**Intermembrane-space APEX labelling in mitochondria of Saccharomyces cerevisiae lacking ATP6, compared with wild type**

ATP6 is encoded in the mitochondrial genome and forms subunit a of the F1Fo ATP synthase proton channel, so its deletion cripples ATP synthesis by the organelle. Wild-type and atp6-deletion yeast grown on fermentable galactose expressed an APEX peroxidase in the intermembrane space. Isolated mitochondria were biotin-labelled with biotin-phenol and hydrogen peroxide, and tagged proteins were pulled down with streptavidin. Shifts in labelling reveal proteins that change their location within dysfunctional mitochondria.

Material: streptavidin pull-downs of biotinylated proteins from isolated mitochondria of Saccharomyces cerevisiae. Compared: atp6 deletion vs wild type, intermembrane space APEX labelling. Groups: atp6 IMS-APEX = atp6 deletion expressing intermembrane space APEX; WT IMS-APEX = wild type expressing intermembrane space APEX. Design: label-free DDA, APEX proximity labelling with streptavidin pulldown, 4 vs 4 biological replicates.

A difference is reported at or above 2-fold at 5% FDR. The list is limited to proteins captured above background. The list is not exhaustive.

Of 1105 proteins tested, 57 were higher and 11 lower in “atp6 IMS-APEX” than in “WT IMS-APEX”.

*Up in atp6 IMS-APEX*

| gene | protein name | fold | q |
| --- | --- | --- | --- |
| MRPS17 | Small ribosomal subunit protein uS17m | 45× | 0.04 |
| MSD1 | Aspartate--tRNA ligase, mitochondrial | 35× | 0.03 |
| YML6 | Large ribosomal subunit protein uL4m | 30× | 0.03 |
| NAM9 | Small ribosomal subunit protein uS4m | 28× | 0.03 |
| MSE1 | Glutamate--tRNA ligase, mitochondrial | 27× | 0.03 |
| MST1 | Threonine--tRNA ligase, mitochondrial | 20× | 0.04 |
| MRPL13 | Large ribosomal subunit protein mL50 | 19× | 0.03 |
| CBP3 | Protein CBP3, mitochondrial | 17× | 0.03 |
| MEF1 | Elongation factor G, mitochondrial | 16× | 0.03 |
| MSS116 | ATP-dependent RNA helicase MSS116, mitochondrial | 15× | 0.03 |
| MRPL1 | Large ribosomal subunit protein uL1m | 15× | 0.03 |
| YGR021W | Probable transcriptional regulatory protein HAH1 | 15× | 0.04 |
| TCM62 | Mitochondrial chaperone TCM62 | 13× | 0.04 |
| MRPL15 | Large ribosomal subunit protein mL57 | 13× | 0.03 |
| MTO1 | Mitochondrial translation optimization protein 1 | 12× | 0.03 |
| MSY1 | Tyrosine--tRNA ligase, mitochondrial | 12× | 0.04 |
| CIR2 | Probable electron transfer flavoprotein-ubiquinone oxidoreductase, mitochondrial | 12× | 0.04 |
| MRPS28 | Small ribosomal subunit protein uS15m | 12× | 0.04 |
| MSC6 | Meiotic sister-chromatid recombination protein 6, mitochondrial | 12× | 0.03 |
| RSM24 | Small ribosomal subunit protein mS35 | 11× | 0.04 |
| CBP6 | Cytochrome B pre-mRNA-processing protein 6 | 11× | 0.03 |
| MRPL3 | Large ribosomal subunit protein mL44 | 11× | 0.03 |
| RSM25 | Small ribosomal subunit protein mS23 | 11× | 0.03 |
| ATP12 | Protein ATP12, mitochondrial | 10× | 0.04 |
| SLS1 | Sigma-like sequence protein 1, mitochondrial | 9.4× | 0.04 |
| MRP21 | Small ribosomal subunit protein bS21m | 8.5× | 0.04 |
| MRP4 | Small ribosomal subunit protein uS2m | 8.4× | 0.03 |
| SDH8 | Succinate dehydrogenase assembly factor 4, mitochondrial | 8.3× | 0.05 |
| MRPS9 | Small ribosomal subunit protein uS9m | 8.3× | 0.04 |
| RMD9 | RNA-binding protein RMD9, mitochondrial | 8× | 0.05 |
| MRPL20 | Large ribosomal subunit protein mL58 | 7.8× | 0.03 |
| RSM26 | Small ribosomal subunit protein mS42 | 7.8× | 0.03 |
| MRPS18 | Small ribosomal subunit protein uS11m | 7.5× | 0.03 |
| COQ4 | Ubiquinone biosynthesis protein COQ4, mitochondrial | 7.3× | 0.04 |
| COQ6 | Ubiquinone biosynthesis monooxygenase COQ6, mitochondrial | 7.2× | 0.05 |
| COQ1 | Hexaprenyl pyrophosphate synthase, mitochondrial | 7× | 0.03 |
| ATP11 | Protein ATP11, mitochondrial | 6.9× | 0.05 |
| TIM44 | Mitochondrial import inner membrane translocase subunit TIM44 | 6.9× | 0.03 |
| MRP1 | Small ribosomal subunit protein mS43 | 6.8× | 0.03 |
| MRP51 | Small ribosomal subunit protein bS1m | 6.4× | 0.04 |
| HSP60 | Heat shock protein 60, mitochondrial | 5.9× | 0.03 |
| MDM38 | Mitochondrial distribution and morphology protein 38 | 5.6× | 0.04 |
| PDX1 | Pyruvate dehydrogenase complex protein X component, mitochondrial | 5.4× | 0.05 |
| COQ9 | Ubiquinone biosynthesis protein COQ9, mitochondrial | 5.4× | 0.05 |
| MRPL6 | Large ribosomal subunit protein uL6m | 5.3× | 0.04 |
| HSP10 | 10 kDa heat shock protein, mitochondrial | 5.2× | 0.04 |
| PET54 | Protein PET54 | 5.1× | 0.05 |
| ACP1 | Acyl carrier protein, mitochondrial | 5.1× | 0.05 |

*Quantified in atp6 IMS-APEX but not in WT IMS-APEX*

| symbol | description | replicates detected |
| --- | --- | --- |
| MRP10 | Small ribosomal subunit protein mS37 | 4/4 |
| AIM23 | Altered inheritance of mitochondria protein 23, mitochondrial | 4/4 |
| NAM2 | Leucine--tRNA ligase, mitochondrial | 4/4 |
| YPL107W | UPF0651 protein YPL107W, mitochondrial | 4/4 |
| MRF1 | Peptide chain release factor 1, mitochondrial | 4/4 |
| COQ3 | Ubiquinone biosynthesis O-methyltransferase, mitochondrial | 4/4 |
| SDH7 | Succinate dehydrogenase assembly factor 3, mitochondrial | 4/4 |
| MRPL50 | Large ribosomal subunit protein bL9m | 4/4 |
| ISM1 | Isoleucine--tRNA ligase, mitochondrial | 4/4 |

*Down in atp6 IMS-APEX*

| symbol | name | fold | q |
| --- | --- | --- | --- |
| SPG1 | Stationary phase gene 1 protein | 31× | 0.03 |
| CRC1 | Mitochondrial carnitine carrier | 22× | 0.03 |
| YEA6 | Mitochondrial nicotinamide adenine dinucleotide transporter 2 | 7.4× | 0.03 |
| ATP19 | ATP synthase subunit K, mitochondrial | 6.9× | 0.04 |
| NDE2 | External NADH-ubiquinone oxidoreductase 2, mitochondrial | 5.4× | 0.04 |
| PIC2 | Mitochondrial phosphate carrier protein 2 | 5.4× | 0.03 |
| QCR8 | Cytochrome b-c1 complex subunit 8, mitochondrial | 4× | 0.03 |
| MRX3 | MIOREX complex component 3 | 3.8× | 0.05 |
| FAA1 | Long-chain-fatty-acid--CoA ligase 1 | 3.8× | 0.04 |

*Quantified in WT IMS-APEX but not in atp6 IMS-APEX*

| gene | protein | replicates detected |
| --- | --- | --- |
| RTC3 | Restriction of telomere capping protein 3 | 4/4 |
| COX26 | Cytochrome c oxidase subunit 26, mitochondrial | 4/4 |

Proteins labelled more strongly in the mutant's intermembrane space are largely matrix components of the mitochondrial translation machinery. These include small and large mitoribosomal subunits (MRPS17, NAM9, YML6, MRPL1, MRPL13) and several mitochondrial aminoacyl-tRNA synthetases (MSD1, MSE1, MST1, MSY1, NAM2, ISM1). The two strains are separate lines, so some differences may not stem from the missing subunit itself.